Title: CAV2 Caveolin-2 in Canis lupus

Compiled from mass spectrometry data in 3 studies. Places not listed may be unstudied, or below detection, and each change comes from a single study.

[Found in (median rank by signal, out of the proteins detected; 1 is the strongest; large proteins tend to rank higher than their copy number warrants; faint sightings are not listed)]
  endothelial colony-forming cells; rank 1200 of 7200 (1 study)

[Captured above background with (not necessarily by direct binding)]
  streptavidin pull-downs from canine MDCK cells stably expressing OSBP-TurboID-HA vs streptavidin pull-downs from wild-type canine MDCK cells without TurboID | OSBP-TurboID vs wild-type cells without TurboID | quantified only in DMSO (n=3)
  anti-GFP pull-downs from MDCK-C7 cells expressing tagged human claudins or GFP | claudin 12 pull-down vs GFP alone | 2.7x (n=4)
  anti-GFP pull-downs from MDCK-C7 cells expressing tagged human claudins or GFP | claudin 18.1 pull-down vs GFP alone | 2.2x (n=4)